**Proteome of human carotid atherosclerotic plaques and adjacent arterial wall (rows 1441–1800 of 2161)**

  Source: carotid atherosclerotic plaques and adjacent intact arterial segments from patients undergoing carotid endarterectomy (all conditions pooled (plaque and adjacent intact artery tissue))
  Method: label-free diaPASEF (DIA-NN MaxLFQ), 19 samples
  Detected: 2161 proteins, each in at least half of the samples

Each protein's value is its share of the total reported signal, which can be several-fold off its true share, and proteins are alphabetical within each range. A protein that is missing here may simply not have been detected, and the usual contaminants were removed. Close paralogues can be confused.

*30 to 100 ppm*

| Gene | Description |
| --- | --- |
| ABHD10 | Palmitoyl-protein thioesterase ABHD10, mitochondrial |
| ABI1 | Abl interactor 1 |
| ACAA1 | 3-ketoacyl-CoA thiolase, peroxisomal |
| ACAA2 | 3-ketoacyl-CoA thiolase, mitochondrial |
| ACAP2 | Arf-GAP with coiled-coil, ANK repeat and PH domain-containing protein 2 |
| ACSL3 | Fatty acid CoA ligase Acsl3 |
| ADA2 | Adenosine deaminase 2 |
| ADAM10 | Disintegrin and metalloproteinase domain-containing protein 10 |
| ADAMTSL3 | ADAMTS-like protein 3 |
| ADK | Adenosine kinase |
| ADPGK | ADP-dependent glucokinase |
| ADSS1 | Adenylosuccinate synthetase isozyme 1 |
| AIMP2 | Aminoacyl tRNA synthase complex-interacting multifunctional protein 2 |
| AKAP9 | A-kinase anchor protein 9 |
| ALAD | Delta-aminolevulinic acid dehydratase |
| ALDH18A1 | Delta-1-pyrroline-5-carboxylate synthase |
| ALDH1L2 | Mitochondrial 10-formyltetrahydrofolate dehydrogenase |
| ALDH6A1 | Methylmalonate-semialdehyde/malonate-semialdehyde dehydrogenase [acylating], mitochondrial |
| AMPD3 | AMP deaminase 3 |
| ANK1 | Ankyrin-1 |
| ANO6 | Anoctamin-6 |
| ANP32B | Acidic leucine-rich nuclear phosphoprotein 32 family member B |
| ANTXR2 | Anthrax toxin receptor 2 |
| ANXA3 | Annexin A3 |
| AP2A2 | AP-2 complex subunit alpha-2 |
| ARG1 | Arginase-1 |
| ARHGEF1 | Rho guanine nucleotide exchange factor 1 |
| ARL3 | ADP-ribosylation factor-like protein 3 |
| ASMTL | Probable bifunctional dTTP/UTP pyrophosphatase/methyltransferase protein |
| ATP2A2 | Sarcoplasmic/endoplasmic reticulum calcium ATPase 2 |
| ATP6V1C1 | V-type proton ATPase subunit C 1 |
| ATP6V1F | V-type proton ATPase subunit F |
| ATXN10 | Ataxin-10 |
| BCAP31 | B-cell receptor-associated protein 31 |
| BCAT2 | Branched-chain-amino-acid aminotransferase, mitochondrial |
| BCL2L13 | Bcl-2-like protein 13 |
| BOLA2 | BolA-like protein 2 |
| BST2 | Bone marrow stromal antigen 2 |
| BTD | Biotinidase |
| BTF3 | Transcription factor BTF3 |
| C12orf57 | Protein C10 |
| CARS1 | Cysteine--tRNA ligase, cytoplasmic |
| CCDC22 | Coiled-coil domain-containing protein 22 |
| CD2AP | CD2-associated protein |
| CES1P1 | Putative inactive carboxylesterase 4 |
| CETP | Cholesteryl ester transfer protein |
| CHCHD2 | Coiled-coil-helix-coiled-coil-helix domain-containing protein 2 |
| CHID1 | Chitinase domain-containing protein 1 |
| CLTB | Clathrin light chain B |
| CMAS | N-acylneuraminate cytidylyltransferase |
| CMBL | Carboxymethylenebutenolidase homolog |
| CNP | 2',3'-cyclic-nucleotide 3'-phosphodiesterase |
| CNPY3 | Protein canopy homolog 3 |
| CNPY4 | Protein canopy homolog 4 |
| CNRIP1 | CB1 cannabinoid receptor-interacting protein 1 |
| COPS2 | COP9 signalosome complex subunit 2 |
| COPS7A | COP9 signalosome complex subunit 7a |
| COX6B1 | Cytochrome c oxidase subunit 6B1 |
| CPVL | Probable serine carboxypeptidase CPVL |
| CRADD | Death domain-containing protein CRADD |
| CRTAC1 | Cartilage acidic protein 1 |
| CSNK2A1/CSNK2A3 | Casein kinase II subunit alpha |
| CTPS1 | CTP synthase 1 |
| CTSC | Dipeptidyl peptidase 1 |
| CUL2 | Cullin-2 |
| CYBB | NADPH oxidase 2 |
| DBN1 | Drebrin |
| DCPS | m7GpppX diphosphatase |
| DCTN4 | Dynactin subunit 4 |
| DCXR | L-xylulose reductase |
| DDI2 | Protein DDI1 homolog 2 |
| DDX1 | ATP-dependent RNA helicase DDX1 |
| DDX5/DDX17 | Probable ATP-dependent RNA helicase DDX5 |
| DHX15 | ATP-dependent RNA helicase DHX15 |
| DIABLO | Diablo IAP-binding mitochondrial protein |
| DKK3 | Dickkopf-related protein 3 |
| DMD | Dystrophin |
| DNAJB11 | DnaJ homolog subfamily B member 11 |
| DNM1L | Dynamin-1-like protein |
| DNPEP | Aspartyl aminopeptidase |
| DPYD | Dihydropyrimidine dehydrogenase [NADP(+)] |
| DTNA | Dystrobrevin alpha |
| DYNC1LI1 | Cytoplasmic dynein 1 light intermediate chain 1 |
| ECPAS | Proteasome adapter and scaffold protein ECM29 |
| EEF1B2 | Elongation factor 1-beta |
| EFHD2 | EF-hand domain-containing protein D2 |
| EFTUD2 | 116 kDa U5 small nuclear ribonucleoprotein component |
| EHBP1L1 | EH domain-binding protein 1-like protein 1 |
| EHD3 | EH domain-containing protein 3 |
| EIF2S3 | Eukaryotic translation initiation factor 2 subunit 3 |
| EIF3CL/EIF3C | Eukaryotic translation initiation factor 3 subunit C-like protein |
| EIF3E | Eukaryotic translation initiation factor 3 subunit E |
| EIF3F | Eukaryotic translation initiation factor 3 subunit F |
| EIF3I | Eukaryotic translation initiation factor 3 subunit I |
| ELN | Elastin |
| EMD | Emerin |
| EML4 | Echinoderm microtubule-associated protein-like 4 |
| ENAH | Protein enabled homolog |
| ENTPD1 | Ectonucleoside triphosphate diphosphohydrolase 1 |
| EPB41L3 | Band 4.1-like protein 3 |
| EPDR1 | Mammalian ependymin-related protein 1 |
| EPRS1 | Bifunctional glutamate/proline--tRNA ligase |
| EPS8 | Epidermal growth factor receptor kinase substrate 8 |
| ERAP2 | Endoplasmic reticulum aminopeptidase 2 |
| ESAM | Endothelial cell-selective adhesion molecule |
| FAM114A1 | Protein NOXP20 |
| FAM3C | Protein FAM3C |
| FARSA | Phenylalanine--tRNA ligase alpha subunit |
| FARSB | Phenylalanine--tRNA ligase beta subunit |
| FASN | Fatty acid synthase |
| FCGR1A/FCGR1BP | High affinity immunoglobulin gamma Fc receptor I |
| FCGR3A | Low affinity immunoglobulin gamma Fc region receptor III-A |
| FCN3 | Ficolin-3 |
| FETUB | Fetuin-B |
| FKBP3 | Peptidyl-prolyl cis-trans isomerase FKBP3 |
| FKBP5 | Peptidyl-prolyl cis-trans isomerase FKBP5 |
| FKBP7 | Peptidyl-prolyl cis-trans isomerase FKBP7 |
| FLOT1 | Flotillin-1 |
| FLOT2 | Flotillin-2 |
| FNDC1 | Fibronectin type III domain-containing protein 1 |
| FNTB | Protein farnesyltransferase subunit beta |
| FUS | RNA-binding protein FUS |
| GATD3 | Glutamine amidotransferase-like class 1 domain-containing protein 3, mitochondrial |
| GCDH | Glutaryl-CoA dehydrogenase, mitochondrial |
| GCHFR | GTP cyclohydrolase 1 feedback regulatory protein |
| GCLM | Glutamate--cysteine ligase regulatory subunit |
| GCN1 | Stalled ribosome sensor GCN1 |
| GFPT1 | Glutamine--fructose-6-phosphate aminotransferase [isomerizing] 1 |
| GIMAP4 | GTPase IMAP family member 4 |
| GLRX3 | Glutaredoxin-3 |
| GMPPA | Mannose-1-phosphate guanylyltransferase regulatory subunit alpha |
| GMPPB | Mannose-1-phosphate guanylyltransferase catalytic subunit beta |
| GNAI1 | Guanine nucleotide-binding protein G(i) subunit alpha-1 |
| GNB4 | Guanine nucleotide-binding protein subunit beta-4 |
| GNG5 | Guanine nucleotide-binding protein G(I)/G(S)/G(O) subunit gamma-5 |
| GPS1 | COP9 signalosome complex subunit 1 |
| GRPEL1 | GrpE protein homolog 1, mitochondrial |
| GYS1 | Glycogen [starch] synthase, muscle |
| H2AC20/H2AC18 | Histone H2A type 2-C |
| HK1 | Hexokinase-1 |
| HLA-B | HLA class I histocompatibility antigen, B alpha chain |
| HLA-DRB1 | HLA class II histocompatibility antigen, DRB1 beta chain |
| HMGN2 | Non-histone chromosomal protein HMG-17 |
| HMOX2 | Heme oxygenase 2 |
| HNRNPA0 | Heterogeneous nuclear ribonucleoprotein A0 |
| HNRNPR | Heterogeneous nuclear ribonucleoprotein R |
| HOOK3 | Protein Hook homolog 3 |
| HP1BP3 | Heterochromatin protein 1-binding protein 3 |
| HSPB7 | Heat shock protein beta-7 |
| HTRA2 | Serine protease HTRA2, mitochondrial |
| ICAM1 | Intercellular adhesion molecule 1 |
| IDH3B | Isocitrate dehydrogenase [NAD] subunit beta, mitochondrial |
| IFIT5 | Interferon-induced protein with tetratricopeptide repeats 5 |
| IGF2R | Cation-independent mannose-6-phosphate receptor |
| IGHV3-49 | Immunoglobulin heavy variable 3-49 |
| IGKV1-8 | Immunoglobulin kappa variable 1-8 |
| IL4I1 | L-amino-acid oxidase |
| ILVBL | 2-hydroxyacyl-CoA lyase 2 |
| IPO4 | Importin-4 |
| IQGAP2 | Ras GTPase-activating-like protein IQGAP2 |
| ISG15 | Ubiquitin-like protein ISG15 |
| ITGA2 | Integrin alpha-2 |
| ITGAL | Integrin alpha-L |
| ITGBL1 | Integrin beta-like protein 1 |
| IVD | Isovaleryl-CoA dehydrogenase, mitochondrial |
| KLC1 | Kinesin light chain 1 |
| KPNA6 | Importin subunit alpha-7 |
| KRT7 | Keratin, type II cytoskeletal 7 |
| LACTB | Serine beta-lactamase-like protein LACTB, mitochondrial |
| LCN2 | Neutrophil gelatinase-associated lipocalin |
| LGALS9 | Galectin-9 |
| LGMN | Legumain |
| LMO7 | LIM domain only protein 7 |
| LNPEP | Leucyl-cystinyl aminopeptidase |
| LONP1 | Lon protease homolog, mitochondrial |
| LPCAT2 | Lysophosphatidylcholine acyltransferase 2 |
| LRRC17 | Leucine-rich repeat-containing protein 17 |
| LSM8 | U6 snRNA-associated Sm-like protein LSm8 |
| LUC7L/LUC7L2 | Putative RNA-binding protein Luc7-like 1 |
| LZIC | Protein LZIC |
| MACF1 | Microtubule-actin cross-linking factor 1, isoforms 1/2/3/4/5 |
| MAN2B1 | Lysosomal alpha-mannosidase |
| MAN2B2 | Epididymis-specific alpha-mannosidase |
| MAN2C1 | Alpha-mannosidase 2C1 |
| MAOB | Amine oxidase [flavin-containing] B |
| MAP1S | Microtubule-associated protein 1S |
| MATN2 | Matrilin-2 |
| MFAP5 | Microfibrillar-associated protein 5 |
| MICAL1 | [F-actin]-monooxygenase MICAL1 |
| MMP12 | Macrophage metalloelastase |
| MMP7 | Matrilysin |
| MMRN2 | Multimerin-2 |
| MNDA | Myeloid cell nuclear differentiation antigen |
| MOCS2 | Molybdopterin synthase catalytic subunit |
| MYDGF | Myeloid-derived growth factor |
| NADK2 | NAD kinase 2, mitochondrial |
| NAE1 | NEDD8-activating enzyme E1 regulatory subunit |
| NAXD | ATP-dependent (S)-NAD(P)H-hydrate dehydratase |
| NCEH1 | Neutral cholesterol ester hydrolase 1 |
| NCF2 | Neutrophil cytosol factor 2 |
| NDUFA10 | NADH dehydrogenase [ubiquinone] 1 alpha subcomplex subunit 10, mitochondrial |
| NEGR1 | Neuronal growth regulator 1 |
| NEK9 | Serine/threonine-protein kinase Nek9 |
| NEO1 | Neogenin |
| NES | Nestin |
| NHERF1 | Na(+)/H(+) exchange regulatory cofactor NHE-RF1 |
| NIF3L1 | NIF3-like protein 1 |
| NISCH | Nischarin |
| NOTCH3 | Neurogenic locus notch homolog protein 3 |
| NPEPL1 | Probable aminopeptidase NPEPL1 |
| NPL | N-acetylneuraminate lyase |
| NRP2 | Neuropilin-2 |
| NT5DC1 | 5'-nucleotidase domain-containing protein 1 |
| NUDT21 | Cleavage and polyadenylation specificity factor subunit 5 |
| OGA | Protein O-GlcNAcase |
| OLFML3 | Olfactomedin-like protein 3 |
| OPTN | Optineurin |
| OSBP | Oxysterol-binding protein 1 |
| P3H3 | Prolyl 3-hydroxylase 3 |
| P4HA2 | Prolyl 4-hydroxylase subunit alpha-2 |
| PAICS | Bifunctional phosphoribosylaminoimidazole carboxylase/phosphoribosylaminoimidazole succinocarboxamide synthetase |
| PAK1/PAK2 | Serine/threonine-protein kinase PAK 1 |
| PARVB | Beta-parvin |
| PCDH7 | Protocadherin-7 |
| PCNA | Proliferating cell nuclear antigen |
| PCOLCE2 | Procollagen C-endopeptidase enhancer 2 |
| PDAP1 | 28 kDa heat- and acid-stable phosphoprotein |
| PDCL3 | Phosducin-like protein 3 |
| PECAM1 | Platelet endothelial cell adhesion molecule |
| PFAS | Phosphoribosylformylglycinamidine synthase |
| PFDN4 | Prefoldin subunit 4 |
| PGM2L1 | Glucose 1,6-bisphosphate synthase |
| PI4KA | Phosphatidylinositol 4-kinase alpha |
| PITHD1 | PITH domain-containing protein 1 |
| PITRM1 | Presequence protease, mitochondrial |
| PLA2G7 | Platelet-activating factor acetylhydrolase |
| PLBD1 | Phospholipase B-like 1 |
| PLBD2 | Putative phospholipase B-like 2 |
| PLXNB2 | Plexin-B2 |
| PML | Protein PML |
| POFUT2 | GDP-fucose protein O-fucosyltransferase 2 |
| POGLUT1 | Protein O-glucosyltransferase 1 |
| PPCDC | Phosphopantothenoylcysteine decarboxylase |
| PPM1F | Protein phosphatase 1F |
| PPP1R2/PPP1R2B | Protein phosphatase inhibitor 2 |
| PRKAG1 | 5'-AMP-activated protein kinase subunit gamma-1 |
| PRKDC | DNA-dependent protein kinase catalytic subunit |
| PRPSAP2 | Phosphoribosyl pyrophosphate synthase-associated protein 2 |
| PSIP1 | PC4 and SFRS1-interacting protein |
| PSMB6 | Proteasome subunit beta type-6 |
| PSMB8 | Proteasome subunit beta type-8 |
| PSMB9 | Proteasome subunit beta type-9 |
| PSMD8 | 26S proteasome non-ATPase regulatory subunit 8 |
| PTPN23 | Tyrosine-protein phosphatase non-receptor type 23 |
| QPCT | Glutaminyl-peptide cyclotransferase |
| RAB14 | Ras-related protein Rab-14 |
| RAB1A | Ras-related protein Rab-1A |
| RAB5A | Ras-related protein Rab-5A |
| RAB8A | Ras-related protein Rab-8A |
| RAI14 | Ankycorbin |
| RALY | RNA-binding protein Raly |
| RANBP1 | Ran-specific GTPase-activating protein |
| RAP1GDS1 | Rap1 GTPase-GDP dissociation stimulator 1 |
| RDH11 | Retinol dehydrogenase 11 |
| RDX | Radixin |
| REXO2 | Oligoribonuclease, mitochondrial |
| RFTN1 | Raftlin |
| RGS10 | Regulator of G-protein signaling 10 |
| RHOB | Rho-related GTP-binding protein RhoB |
| RNASE6 | Ribonuclease K6 |
| ROCK2 | Rho-associated protein kinase 2 |
| RPA3 | Replication protein A 14 kDa subunit |
| RPL13A | Large ribosomal subunit protein uL13 |
| RPL14 | Large ribosomal subunit protein eL14 |
| RPL21 | Large ribosomal subunit protein eL21 |
| RPL38 | Large ribosomal subunit protein eL38 |
| RPL4 | Large ribosomal subunit protein uL4 |
| RPL6 | Large ribosomal subunit protein eL6 |
| RPL7 | Large ribosomal subunit protein uL30 |
| RPL7A | Large ribosomal subunit protein eL8 |
| RPN2 | Dolichyl-diphosphooligosaccharide--protein glycosyltransferase subunit 2 |
| RPRD1B | Regulation of nuclear pre-mRNA domain-containing protein 1B |
| RPS11 | Small ribosomal subunit protein uS17 |
| RPS16 | Small ribosomal subunit protein uS9 |
| RPS21 | Small ribosomal subunit protein eS21 |
| RPS28 | Small ribosomal subunit protein eS28 |
| RPS4X | Small ribosomal subunit protein eS4, X isoform |
| RPS8 | Small ribosomal subunit protein eS8 |
| RRAGA | Ras-related GTP-binding protein A |
| RTCB | RNA-splicing ligase RtcB homolog |
| RTN1 | Reticulon-1 |
| SACM1L | Phosphatidylinositol-3-phosphatase SAC1 |
| SCAMP1 | Secretory carrier-associated membrane protein 1 |
| SCAMP3 | Secretory carrier-associated membrane protein 3 |
| SCCPDH | Saccharopine dehydrogenase-like oxidoreductase |
| SCFD1 | Sec1 family domain-containing protein 1 |
| SEC24B | Protein transport protein Sec24B |
| SEC24D | Protein transport protein Sec24D |
| SEPTIN10 | Septin-10 |
| SERPINA6 | Corticosteroid-binding globulin |
| SET | Protein SET |
| SETD7 | Histone-lysine N-methyltransferase SETD7 |
| SF3A1 | Splicing factor 3A subunit 1 |
| SF3B3 | Splicing factor 3B subunit 3 |
| SGCB | Beta-sarcoglycan |
| SGTB | Small glutamine-rich tetratricopeptide repeat-containing protein beta |
| SHMT2 | Serine hydroxymethyltransferase, mitochondrial |
| SIRPA | Tyrosine-protein phosphatase non-receptor type substrate 1 |
| SKIC2 | Superkiller complex protein 2 |
| SKIC3 | Superkiller complex protein 3 |
| SLC44A2 | Choline transporter-like protein 2 |
| SLMAP | Sarcolemmal membrane-associated protein |
| SMTN | Smoothelin |
| SNRNP200 | U5 small nuclear ribonucleoprotein 200 kDa helicase |
| SNRNP70 | U1 small nuclear ribonucleoprotein 70 kDa |
| SNRPB/SNRPN | Small nuclear ribonucleoprotein-associated proteins B and B' |
| SNTB2 | Beta-2-syntrophin |
| SNU13 | NHP2-like protein 1 |
| SNX1 | Sorting nexin-1 |
| SNX4 | Sorting nexin-4 |
| SNX9 | Sorting nexin-9 |
| SPAG9 | C-Jun-amino-terminal kinase-interacting protein 4 |
| SPTA1 | Spectrin alpha chain, erythrocytic 1 |
| SRPX | Sushi repeat-containing protein SRPX |
| SRSF1 | Serine/arginine-rich splicing factor 1 |
| SRSF7 | Serine/arginine-rich splicing factor 7 |
| STAT5A/STAT5B | Signal transducer and activator of transcription 5A |
| STAT6 | Signal transducer and activator of transcription 6 |
| STK24 | Serine/threonine-protein kinase 24 |
| STRN | Striatin |
| STXBP1 | Syntaxin-binding protein 1 |
| STXBP2 | Syntaxin-binding protein 2 |
| SUCLA2 | Succinate--CoA ligase [ADP-forming] subunit beta, mitochondrial |
| SUCLG2 | Succinate--CoA ligase [GDP-forming] subunit beta, mitochondrial |
| SULF1 | Extracellular sulfatase Sulf-1 |
| SUMF1 | Formylglycine-generating enzyme |
| SVIL | Supervillin |
| SWAP70 | Switch-associated protein 70 |
| TARS1 | Threonine--tRNA ligase 1, cytoplasmic |
| TCEAL5/TCEAL3 | Transcription elongation factor A protein-like 5 |
| TIAL1 | Nucleolysin TIAR |
| TIGAR | Fructose-2,6-bisphosphatase TIGAR |
| TLN2 | Talin-2 |
| TMED7 | Transmembrane emp24 domain-containing protein 7 |
| TNKS1BP1 | 182 kDa tankyrase-1-binding protein |
| TOR1AIP2 | Torsin-1A-interacting protein 2 |
| TPP2 | Tripeptidyl-peptidase 2 |
| TPR | Nucleoprotein TPR |
| TRA2B | Transformer-2 protein homolog beta |
| TRIM28 | Transcription intermediary factor 1-beta |
| TRIOBP | TRIO and F-actin-binding protein |
| TSG101 | Tumor susceptibility gene 101 protein |
| UBA2 | SUMO-activating enzyme subunit 2 |
| UCHL3 | Ubiquitin carboxyl-terminal hydrolase isozyme L3 |
| VCAM1 | Vascular cell adhesion protein 1 |
| VDAC2 | Non-selective voltage-gated ion channel VDAC2 |
| VPS35L | VPS35 endosomal protein-sorting factor-like |
| VPS45 | Vacuolar protein sorting-associated protein 45 |
| VPS4B | Vacuolar protein sorting-associated protein 4B |
| YARS1 | Tyrosine--tRNA ligase, cytoplasmic |